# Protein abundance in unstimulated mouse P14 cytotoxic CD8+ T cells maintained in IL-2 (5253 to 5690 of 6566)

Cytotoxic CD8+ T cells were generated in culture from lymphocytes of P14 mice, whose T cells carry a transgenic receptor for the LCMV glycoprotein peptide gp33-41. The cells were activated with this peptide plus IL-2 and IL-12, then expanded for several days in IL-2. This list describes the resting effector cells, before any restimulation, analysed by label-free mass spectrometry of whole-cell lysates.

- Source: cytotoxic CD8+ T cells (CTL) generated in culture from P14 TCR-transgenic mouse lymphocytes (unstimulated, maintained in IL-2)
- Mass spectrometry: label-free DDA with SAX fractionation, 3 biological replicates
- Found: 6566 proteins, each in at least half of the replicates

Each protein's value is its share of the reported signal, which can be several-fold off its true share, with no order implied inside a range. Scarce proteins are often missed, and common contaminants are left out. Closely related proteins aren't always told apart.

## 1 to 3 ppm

| symbol | protein name |
| --- | --- |
| Abcb8 | Mitochondrial potassium channel ATP-binding subunit |
| Abhd17a | Alpha/beta hydrolase domain-containing protein 17A |
| Abl2 | Tyrosine-protein kinase ABL2 |
| Abtb2 | Ankyrin repeat and BTB/POZ domain-containing protein 2 |
| Acad11 | Acyl-CoA dehydrogenase family member 11 |
| Acbd5 | Acyl-CoA-binding domain-containing protein 5 |
| Adck1 | AarF domain-containing protein kinase 1 |
| Agap1 | Arf-GAP with GTPase, ANK repeat and PH domain-containing protein 1 |
| Aggf1 | Angiogenic factor with G patch and FHA domains 1 |
| Akap8l | A-kinase anchor protein 8-like |
| Alkbh4 | Alpha-ketoglutarate-dependent dioxygenase alkB homolog 4 |
| Anapc10 | Anaphase-promoting complex subunit 10 |
| Ankmy2 | Ankyrin repeat and MYND domain-containing protein 2 |
| Ankrd10 | Ankyrin repeat domain-containing protein 10 |
| Ankrd11 | Ankyrin repeat domain-containing protein 11 |
| Ankrd39 | Ankyrin repeat domain-containing protein 39 |
| Ankrd40 | Ankyrin repeat domain-containing protein 40 |
| Ankrd46 | Ankyrin repeat domain-containing protein 46 |
| Ankrd50 | Ankyrin repeat domain 50 |
| Ap4m1 | AP-4 complex subunit mu-1 |
| Ap5z1 | AP-5 complex subunit zeta-1 |
| Arhgef18 | Rho guanine nucleotide exchange factor 18 |
| Ark2n | Protein ARK2N |
| Arl14ep | ARL14 effector protein |
| Arl6 | ADP-ribosylation factor-like protein 6 |
| Arnt | Aryl hydrocarbon receptor nuclear translocator |
| Ascc1 | Activating signal cointegrator 1 complex subunit 1 |
| Atg2a | Autophagy-related protein 2 homolog A |
| Atg4a | Cysteine protease ATG4A |
| Atp10a | Phospholipid-transporting ATPase VA |
| Atp6v0a1 | V-type proton ATPase 116 kDa subunit a 1 |
| B3glct | Beta-1,3-glucosyltransferase |
| Bag4 | BAG family molecular chaperone regulator 4 |
| Bap1 | Ubiquitin carboxyl-terminal hydrolase BAP1 |
| Bbx | HMG box transcription factor BBX |
| Bcl2l11 | Bcl-2-like protein 11 |
| Bcl3 | B-cell lymphoma 3 protein homolog |
| Bloc1s5 | Biogenesis of lysosome-related organelles complex 1 subunit 5 |
| Bnip2 | BCL2/adenovirus E1B 19 kDa protein-interacting protein 2 |
| Bnip3 | BCL2/adenovirus E1B 19 kDa protein-interacting protein 3 |
| Brip1 | Fanconi anemia group J protein homolog |
| Brms1 | Breast cancer metastasis-suppressor 1 homolog |
| Brpf1 | Peregrin |
| Brwd3 | Bromodomain and WD repeat-containing protein 3 |
| Btg1 | Protein BTG1 |
| Bud13 | BUD13 homolog |
| C1galt1c1 | C1GALT1-specific chaperone 1 |
| C2cd2l | Phospholipid transfer protein C2CD2L |
| Ca5b | Carbonic anhydrase 5B, mitochondrial |
| Cab39l | Calcium-binding protein 39-like |
| Cacna1a | Voltage-dependent P/Q-type calcium channel subunit alpha-1A |
| Cacul1 | CDK2-associated and cullin domain-containing protein 1 |
| Calhm6 | Calcium homeostasis modulator protein 6 |
| Cbr4 | 3-oxoacyl-[acyl-carrier-protein] reductase |
| Ccdc127 | Coiled-coil domain-containing protein 127 |
| Ccdc174 | Coiled-coil domain-containing protein 174 |
| Ccdc51 | Mitochondrial potassium channel |
| Ccnb2 | G2/mitotic-specific cyclin-B2 |
| Ccny | Cyclin-Y |
| Cd151 | CD151 antigen |
| Cd160 | CD160 antigen |
| Cd244 | Natural killer cell receptor 2B4 |
| Cd274 | Programmed cell death 1 ligand 1 |
| Cdc42se2 | CDC42 small effector protein 2 |
| Cdca7 | Cell division cycle-associated protein 7 |
| Cdkn2aipnl | CDKN2AIP N-terminal-like protein |
| Cdt1 | DNA replication factor Cdt1 |
| Cdyl2 | Chromodomain Y-like protein 2 |
| Cebpb | CCAAT/enhancer-binding protein beta |
| Cenps | Centromere protein S |
| Cep20 | Centrosomal protein 20 |
| Cep68 | Centrosomal protein of 68 kDa |
| Cep78 | Centrosomal protein of 78 kDa |
| Cfap298 | Cilia- and flagella-associated protein 298 |
| Cfl2 | Cofilin-2 |
| Cflar | CASP8 and FADD-like apoptosis regulator |
| Chchd5 | Coiled-coil-helix-coiled-coil-helix domain-containing protein 5 |
| Chchd7 | Coiled-coil-helix-coiled-coil-helix domain-containing protein 7 |
| Chd3 | Chromodomain helicase DNA binding protein 3 |
| Chkb | Choline/ethanolamine kinase |
| Chpf | Chondroitin sulfate synthase 2 |
| Chpf2 | Hexosyltransferase |
| Chst12 | Carbohydrate sulfotransferase 12 |
| Chsy1 | Chondroitin sulfate synthase 1 |
| Cks2 | Cyclin-dependent kinases regulatory subunit 2 |
| Clk1 | Dual specificity protein kinase CLK1 |
| Cnn3 | Calponin-3 |
| Cnrip1 | CB1 cannabinoid receptor-interacting protein 1 |
| Cnst | Consortin |
| Coq6 | Ubiquinone biosynthesis monooxygenase COQ6, mitochondrial |
| Cpap | Centrosomal P4.1-associated protein |
| Cpne2 | Copine-2 |
| Crbn | Protein cereblon |
| Crcp | DNA-directed RNA polymerase III subunit RPC9 |
| Cript | Cysteine-rich PDZ-binding protein |
| Ctla4 | Cytotoxic T-lymphocyte protein 4 |
| Cwf19l2 | CWF19-like protein 2 |
| Dapp1 | Dual adapter for phosphotyrosine and 3-phosphotyrosine and 3-phosphoinositide |
| Dcakd | Dephospho-CoA kinase domain-containing protein |
| Dcp2 | m7GpppN-mRNA hydrolase |
| Derpc | Decreased expression in renal and prostate cancer protein |
| Desi2 | Deubiquitinase DESI2 |
| Dguok | Deoxyguanosine kinase, mitochondrial |
| Dhrsx | Polyprenol dehydrogenase |
| Dhx34 | Probable ATP-dependent RNA helicase DHX34 |
| Diablo | Diablo IAP-binding mitochondrial protein |
| Dip2a | Disco-interacting protein 2 homolog A |
| Dna2 | DNA replication ATP-dependent helicase/nuclease DNA2 |
| Dnaaf2 | Protein kintoun |
| Dnajc15 | DnaJ homolog subfamily C member 15 |
| Dot1l | Histone-lysine N-methyltransferase, H3 lysine-79 specific |
| Dpcd | Protein DPCD |
| Dtnbp1 | Dysbindin |
| Dus2 | tRNA-dihydrouridine(20) synthase [NAD(P)+]-like |
| Dusp5 | Dual specificity protein phosphatase |
| Eaf1 | ELL-associated factor 1 |
| Echdc1 | Ethylmalonyl-CoA decarboxylase |
| Edem2 | ER degradation-enhancing alpha-mannosidase-like protein 2 |
| Eef1akmt4/Eef1akmt4-Ece2 | EEF1A lysine methyltransferase 4 |
| Eef2k | Eukaryotic elongation factor 2 kinase |
| Elf2 | ETS-related transcription factor Elf-2 |
| Entpd4 | Ectonucleoside triphosphate diphosphohydrolase 4 |
| Entpd6 | Ectonucleoside triphosphate diphosphohydrolase 6 |
| Epg5 | Ectopic P granules protein 5 homolog |
| Ermn | Ermin |
| F2r | Proteinase-activated receptor 1 |
| Fahd1 | Oxaloacetate tautomerase FAHD1, mitochondrial |
| Fam185a | Protein FAM185A |
| Fam3a | Protein FAM3A |
| Fastkd2 | FAST kinase domain-containing protein 2, mitochondrial |
| Fastkd5 | FAST kinase domain-containing protein 5, mitochondrial |
| Fbxl15 | F-box/LRR-repeat protein 15 |
| Fbxl6 | F-box/LRR-repeat protein 6 |
| Fbxo11 | F-box only protein 11 |
| Fbxo21 | F-box only protein 21 |
| Fibp | Acidic fibroblast growth factor intracellular-binding protein |
| Fiz1 | Flt3-interacting zinc finger protein 1 |
| Fn3krp | Ketosamine-3-kinase |
| Foxp4 | Forkhead box protein P4 |
| Fpgt | Fucose-1-phosphate guanylyltransferase |
| Gan | Gigaxonin |
| Gatb | Glutamyl-tRNA(Gln) amidotransferase subunit B, mitochondrial |
| Gdap2 | Ganglioside-induced differentiation-associated protein 2 |
| Gdpgp1 | GDP-D-glucose phosphorylase 1 |
| Ggt1 | Glutathione hydrolase 1 proenzyme |
| Gigyf1 | GRB10-interacting GYF protein 1 |
| Gipc2 | PDZ domain-containing protein GIPC2 |
| Glrx2 | Glutaredoxin-2, mitochondrial |
| Gmnn | Geminin |
| Gnptab | N-acetylglucosamine-1-phosphotransferase subunits alpha/beta |
| Gns | N-acetylglucosamine-6-sulfatase |
| Golt1b | Vesicle transport protein GOT1B |
| Gon4l | GON-4-like protein |
| Gpr68 | G-protein coupled receptor 68 |
| Gprc6a | G-protein coupled receptor family C group 6 member A |
| Gtf2a1 | Transcription initiation factor IIA subunit 1 |
| Gtf2a2 | Transcription initiation factor IIA subunit 2 |
| Gzmg | Granzyme G |
| H2-Ab1 | H-2 class II histocompatibility antigen, A beta chain |
| Haus2 | HAUS augmin-like complex subunit 2 |
| Heatr9 | Protein HEATR9 |
| Hgsnat | Heparan-alpha-glucosaminide N-acetyltransferase |
| Hmces | Abasic site processing protein HMCES |
| Hook1 | Protein Hook homolog 1 |
| Hook2 | Protein Hook homolog 2 |
| Hs2st1 | Heparan sulfate 2-O-sulfotransferase 1 |
| Hsd17b11 | Estradiol 17-beta-dehydrogenase 11 |
| Hsf1 | Heat shock factor protein 1 |
| Id2 | DNA-binding protein inhibitor ID-2 |
| Ier3ip1 | Immediate early response 3-interacting protein 1 |
| Ift25 | Intraflagellar transport protein 25 homolog |
| Impact | Protein IMPACT |
| Inpp5f | Phosphatidylinositide phosphatase SAC2 |
| Ipo13 | Importin-13 |
| Iqgap3 | IQ motif containing GTPase activating protein 3 |
| Irgq | Immunity-related GTPase family Q protein |
| Itgb1bp1 | Integrin beta-1-binding protein 1 |
| Itpkb | Kinase |
| Kansl2 | KAT8 regulatory NSL complex subunit 2 |
| Kat5 | Histone acetyltransferase KAT5 |
| Kat6a | Histone acetyltransferase KAT6A |
| Katna1 | Katanin p60 ATPase-containing subunit A1 |
| Kct2 | Keratinocyte-associated transmembrane protein 2 |
| Kctd9 | BTB/POZ domain-containing protein KCTD9 |
| Kdm1b | Lysine-specific histone demethylase 1B |
| Kif18b | Kinesin-like protein KIF18B |
| Kif1b | Kinesin-like protein KIF1B |
| Kif1c | Kinesin-like protein KIF1C |
| Klhdc3 | Kelch domain-containing protein 3 |
| L3mbtl3 | Lethal(3)malignant brain tumor-like protein 3 |
| Lif | Leukemia inhibitory factor |
| Limk1 | LIM domain kinase 1 |
| Lin9 | Protein lin-9 homolog |
| Lnx2 | Ligand of Numb protein X 2 |
| Lrif1 | Ligand-dependent nuclear receptor-interacting factor 1 |
| Lrp10 | Low-density lipoprotein receptor-related protein 10 |
| Lrp8 | Low-density lipoprotein receptor-related protein 8 |
| Lrrc32 | Transforming growth factor beta activator LRRC32 |
| Lyst | Lysosomal-trafficking regulator |
| Mafk | Transcription factor MafK |
| Maged2 | Melanoma-associated antigen D1 |
| Man1a2 | Mannosyl-oligosaccharide 1,2-alpha-mannosidase IB |
| Map3k2 | Mitogen-activated protein kinase kinase kinase 2 |
| Mast3 | Microtubule-associated serine/threonine-protein kinase 3 |
| Maz | Myc-associated zinc finger protein |
| Mbp | Myelin basic protein |
| Med20 | Mediator of RNA polymerase II transcription subunit 20 |
| Med26 | Mediator of RNA polymerase II transcription subunit 26 |
| Med6 | Mediator of RNA polymerase II transcription subunit 6 |
| Mef2d | Myocyte-specific enhancer factor 2D |
| Mettl14 | N(6)-adenosine-methyltransferase non-catalytic subunit METTL14 |
| Mettl18 | Histidine protein methyltransferase 1 homolog |
| Mettl9 | Protein-L-histidine N-pros-methyltransferase |
| Mfsd10 | Major facilitator superfamily domain-containing protein 10 |
| Mga | MAX gene-associated protein |
| Mgmt | Methylated-DNA--protein-cysteine methyltransferase |
| Mif4gd | MIF4G domain-containing protein |
| Milr1 | Allergin-1 |
| Mis18bp1 | Mis18-binding protein 1 |
| Mknk1 | MAP kinase-interacting serine/threonine-protein kinase 1 |
| Mlxip | MLX-interacting protein |
| Mmab | Corrinoid adenosyltransferase MMAB |
| Mms22l | Protein MMS22-like |
| Mob2 | MOB kinase activator 2 |
| Mon1a | Vacuolar fusion protein MON1 homolog A |
| Morc2a | ATPase MORC2A |
| Mospd1 | Motile sperm domain-containing protein 1 |
| Mospd3 | Motile sperm domain-containing protein 3 |
| Mpc2 | Mitochondrial pyruvate carrier 2 |
| Mpg | DNA-3-methyladenine glycosylase |
| Mpp7 | MAGUK p55 subfamily member 7 |
| Msh3 | DNA mismatch repair protein Msh3 |
| Msl1 | Male-specific lethal 1 homolog |
| Mtbp | Mdm2-binding protein |
| Mtfr1l | Mitochondrial fission regulator 1-like |
| Mtg2 | Mitochondrial ribosome-associated GTPase 2 |
| Mtrr | Methionine synthase reductase |
| Mul1 | Mitochondrial ubiquitin ligase activator of NFKB 1 |
| Nab1 | NGFI-A-binding protein 1 |
| Nars2 | Asparaginyl-tRNA synthetase |
| Natd1 | Protein NATD1 |
| Ndufb6 | NADH dehydrogenase [ubiquinone] 1 beta subcomplex subunit 6 |
| Necap1 | Adaptin ear-binding coat-associated protein 1 |
| Nemp1 | Nuclear envelope integral membrane protein 1 |
| Nf2 | Merlin |
| Nfx1 | Transcriptional repressor NF-X1 |
| Nfya | Nuclear transcription factor Y subunit alpha |
| Nkap | NF-kappa-B-activating protein |
| Nme3 | Nucleoside diphosphate kinase 3 |
| Nmnat1 | Nicotinamide/nicotinic acid mononucleotide adenylyltransferase 1 |
| Nrde2 | Nuclear exosome regulator NRDE2 |
| Nsmce4a | Non-structural maintenance of chromosomes element 4 |
| Nsun6 | tRNA (cytosine(72)-C(5))-methyltransferase NSUN6 |
| Nudt19 | Acyl-coenzyme A diphosphatase NUDT19 |
| Nus1 | Dehydrodolichyl diphosphate synthase complex subunit Nus1 |
| Osbpl7 | Oxysterol-binding protein |
| Otud5 | OTU domain-containing protein 5 |
| Paat | ATPase PAAT |
| Pacc1 | Proton-activated chloride channel |
| Paip2b | Polyadenylate-binding protein-interacting protein 2B |
| Pak6 | Serine/threonine-protein kinase PAK 6 |
| Pank3 | Pantothenate kinase 3 |
| Pank4 | 4'-phosphopantetheine phosphatase |
| Parl | Presenilin-associated rhomboid-like protein, mitochondrial |
| Pctp | Phosphatidylcholine transfer protein |
| Pdcd1 | Programmed cell death protein 1 |
| Pdcd2l | Programmed cell death protein 2-like |
| Pdrg1 | p53 and DNA damage-regulated protein 1 |
| Pear1 | Platelet endothelial aggregation receptor 1 |
| Pex1 | Peroxisomal ATPase PEX1 |
| Pex6 | Peroxisomal ATPase PEX6 |
| Pfn2 | Profilin-2 |
| Pggt1b | Geranylgeranyl transferase type-1 subunit beta |
| Pglyrp2 | N-acetylmuramoyl-L-alanine amidase |
| Phka2 | Phosphorylase b kinase regulatory subunit alpha, liver isoform |
| Pigo | GPI ethanolamine phosphate transferase 3, catalytic subunit |
| Pikfyve | 1-phosphatidylinositol 3-phosphate 5-kinase |
| Pkmyt1 | Membrane-associated tyrosine- and threonine-specific cdc2-inhibitory kinase |
| Pknox1 | Homeobox protein PKNOX1 |
| Pld4 | 5'-3' exonuclease PLD4 |
| Plod3 | Multifunctional procollagen lysine hydroxylase and glycosyltransferase LH3 |
| Pofut2 | GDP-fucose protein O-fucosyltransferase 2 |
| Polrmt | DNA-directed RNA polymerase, mitochondrial |
| Pop4 | Ribonuclease P protein subunit p29 |
| Ppox | Protoporphyrinogen oxidase |
| Prkd3 | Serine/threonine-protein kinase D3 |
| Prkrip1 | PRKR-interacting protein 1 |
| Prnp | Major prion protein |
| Procr | Endothelial protein C receptor |
| Pter | N-acetyltaurine hydrolase |
| Ptpn13 | Tyrosine-protein phosphatase non-receptor type 13 |
| Pts | 6-pyruvoyl tetrahydrobiopterin synthase |
| Pvr | Poliovirus receptor |
| Pwwp3a | PWWP domain-containing DNA repair factor 3A |
| Pycr1 | Pyrroline-5-carboxylate reductase 1, mitochondrial |
| Pygl | Glycogen phosphorylase, liver form |
| Q80WR5 | UPF0688 protein C1orf174 homolog |
| Q9CWU4 | UPF0690 protein C1orf52 homolog |
| R3hdm1 | R3H domain containing 1 |
| Rab24 | Ras-related protein Rab-24 |
| Rab2b | Ras-related protein Rab-2B |
| Rab43 | Ras-related protein Rab-43 |
| Rabl3 | Rab-like protein 3 |
| Rad54l | DNA repair and recombination protein RAD54-like |
| Rad9a | Cell cycle checkpoint control protein RAD9A |
| Rap1gap2 | Rap1 GTPase-activating protein 2 |
| Rapgef1 | CRK SH3-binding GNRP |
| Rchy1 | RING finger and CHY zinc finger domain-containing protein 1 |
| Recql4 | ATP-dependent DNA helicase Q4 |
| Rfwd3 | E3 ubiquitin-protein ligase RFWD3 |
| Rgcc | Regulator of cell cycle RGCC |
| Rgs10 | Regulator of G-protein signaling 10 |
| Rimoc1 | RAB7A-interacting MON1-CCZ1 complex subunit 1 |
| Rnf13 | E3 ubiquitin-protein ligase RNF13 |
| Rnf169 | E3 ubiquitin-protein ligase RNF169 |
| Rnf220 | E3 ubiquitin-protein ligase Rnf220 |
| Rnf7 | RING-box protein 2 |
| rp9 | Retinitis pigmentosa 9 protein homolog |
| Rrad | GTP-binding protein RAD |
| Rspry1 | RING finger and SPRY domain-containing protein 1 |
| Rsrc2 | Arginine/serine-rich coiled-coil protein 2 |
| Rufy3 | Protein RUFY3 |
| Rxrb | Retinoic acid receptor RXR-beta |
| Rybp | RING1 and YY1-binding protein |
| Samd1 | Sterile alpha motif domain-containing protein 1 |
| Samd4b | Protein Smaug homolog 2 |
| Sass6 | Spindle assembly abnormal protein 6 homolog |
| Saysd1 | SAYSvFN domain-containing protein 1 |
| Scap | Sterol regulatory element-binding protein cleavage-activating protein |
| Sepsecs | O-phosphoseryl-tRNA(Sec) selenium transferase |
| Serinc1 | Serine incorporator 1 |
| Setd1b | Histone-lysine N-methyltransferase SETD1B |
| Sgo1 | Shugoshin 1 |
| Sh3bp2 | SH3 domain-binding protein 2 |
| Shkbp1 | SH3KBP1-binding protein 1 |
| Siae | Sialate O-acetylesterase |
| Sirt5 | NAD-dependent protein deacylase sirtuin-5, mitochondrial |
| Ska3 | SKA complex subunit 3 |
| Slamf1 | Signaling lymphocytic activation molecule |
| Slc15a4 | Solute carrier family 15 member 4 |
| Slc25a17 | Peroxisomal membrane protein PMP34 |
| Slc25a30/Slc25a14 | Kidney mitochondrial carrier protein 1 |
| Slc25a32 | Solute carrier family 25 member 32 |
| Slc25a40 | Mitochondrial glutathione transporter SLC25A40 |
| Slc28a2 | Sodium/nucleoside cotransporter 2 |
| Slc35f2 | Solute carrier family 35 member F2 |
| Slc39a6 | Zinc transporter ZIP6 |
| Slc43a2 | Large neutral amino acids transporter small subunit 4 |
| Slc4a2 | Anion exchange protein 2 |
| Slc7a6 | Y+L amino acid transporter 2 |
| Slco3a1 | Solute carrier organic anion transporter family member 3A1 |
| Smg6 | Telomerase-binding protein EST1A |
| Smg7 | Nonsense-mediated mRNA decay factor SMG7 |
| Smim12 | Small integral membrane protein 12 |
| Smim26 | Gene model 561, (NCBI) |
| Smyd3 | Histone-lysine N-methyltransferase SMYD3 |
| Smyd4 | Protein-lysine N-methyltransferase SMYD4 |
| Snx15 | Sorting nexin-15 |
| Soat2 | Sterol O-acyltransferase 2 |
| Spag5 | Sperm-associated antigen 5 |
| Spats2 | Spermatogenesis-associated serine-rich protein 2 |
| Spice1 | Spindle and centriole-associated protein 1 |
| Spns1 | Protein spinster homolog 1 |
| Spryd7 | SPRY domain-containing protein 7 |
| Spty2d1 | Protein SPT2 homolog |
| Srebf2 | Sterol regulatory element-binding protein 2 |
| Srf | Serum response factor |
| Stam | Signal transducing adapter molecule 1 |
| Stard7 | StAR-related lipid transfer protein 7, mitochondrial |
| Stx16 | Syntaxin-16 |
| Sugp2 | SURP and G-patch domain-containing protein 2 |
| Sumf1 | Formylglycine-generating enzyme |
| Supt7l | STAGA complex 65 subunit gamma |
| Suv39h2 | Histone-lysine N-methyltransferase SUV39H2 |
| Svbp | Small vasohibin-binding protein |
| Syne2 | Nesprin-2 |
| Sytl3 | Synaptotagmin-like protein 3 |
| Tab3 | TGF-beta-activated kinase 1 and MAP3K7-binding protein 3 |
| Tada3 | Transcriptional adapter 3 |
| Taf11 | Transcription initiation factor TFIID subunit 11 |
| Tbrg1 | Transforming growth factor beta regulator 1 |
| Tcf20 | Transcription factor 20 |
| Tefm | Transcription elongation factor, mitochondrial |
| Tet3 | Methylcytosine dioxygenase TET3 |
| Tex2 | Testis-expressed protein 2 |
| Tex30 | Testis-expressed protein 30 |
| Thap12 | 52 kDa repressor of the inhibitor of the protein kinase |
| Timm21 | Mitochondrial import inner membrane translocase subunit Tim21 |
| Timmdc1 | Complex I assembly factor TIMMDC1, mitochondrial |
| Tjp2 | Tight junction protein 2 |
| Tle4/Tle1 | Transducin-like enhancer protein 4 |
| Tmem106b | Transmembrane protein 106B |
| Tmem120a | Transmembrane protein 120A |
| Tmem131 | Transmembrane protein 131 |
| Tmem167a | Protein kish-A |
| Tnf | Tumor necrosis factor |
| Tnrc6b | Trinucleotide repeat-containing gene 6B protein |
| Tnrc6c | Trinucleotide repeat-containing gene 6C protein |
| Traf7 | E3 ubiquitin-protein ligase TRAF7 |
| Tram1 | Translocating chain-associated membrane protein 1 |
| Triap1 | TP53-regulated inhibitor of apoptosis 1 |
| Trim30a | Tripartite motif-containing protein 30A |
| Trip4 | Activating signal cointegrator 1 |
| Trmt11 | tRNA (guanine(10)-N(2))-methyltransferase TRMT11 |
| Tspan13 | Tetraspanin-13 |
| Tstd2 | Thiosulfate sulfurtransferase/rhodanese-like domain-containing protein 2 |
| Ttc13 | Tetratricopeptide repeat domain 13 |
| Ttc14 | Tetratricopeptide repeat protein 14 |
| Tti1 | TELO2-interacting protein 1 homolog |
| Tuba8 | Tubulin alpha-8 chain |
| Txnrd2 | Thioredoxin reductase 2, mitochondrial |
| Tyw5 | tRNA wybutosine-synthesizing protein 5 |
| Ube2r2 | Ubiquitin-conjugating enzyme E2 R2 |
| Unk | RING finger protein unkempt homolog |
| Uqcc1 | Ubiquinol-cytochrome c reductase complex assembly factor 1 |
| Uqcc2 | Ubiquinol-cytochrome c reductase complex assembly factor 2 |
| Uqcc5 | Ubiquinol-cytochrome c reductase complex assembly factor 5 |
| Usf2 | Upstream stimulatory factor 2 |
| Vamp4 | Vesicle-associated membrane protein 4 |
| Vps13b | Intermembrane lipid transfer protein VPS13B |
| Vps50 | Syndetin |
| Wdr11 | WD repeat-containing protein 11 |
| Wdr59 | GATOR2 complex protein WDR59 |
| Wdr62 | WD repeat-containing protein 62 |
| Wrap53 | Telomerase Cajal body protein 1 |
| Xiap | E3 ubiquitin-protein ligase XIAP |
| Xpc | DNA repair protein complementing XP-C cells homolog |
| Ydjc | Carbohydrate deacetylase |
| Yipf6 | Protein YIPF6 |
| Zbtb1 | Zinc finger and BTB domain-containing protein 1 |
| Zbtb9 | Zinc finger and BTB domain-containing protein 9 |
| Zcchc4 | rRNA N(6)-adenosine-methyltransferase ZCCHC4 |
| Zdhhc18 | Palmitoyltransferase ZDHHC18 |
| Zdhhc3 | Palmitoyltransferase ZDHHC3 |
| Zfand1 | AN1-type zinc finger protein 1 |
| Zmym4 | Zinc finger MYM-type protein 4 |
| Znf106 | Zinc finger protein 106 |
| Znf511 | Zinc finger protein 511 |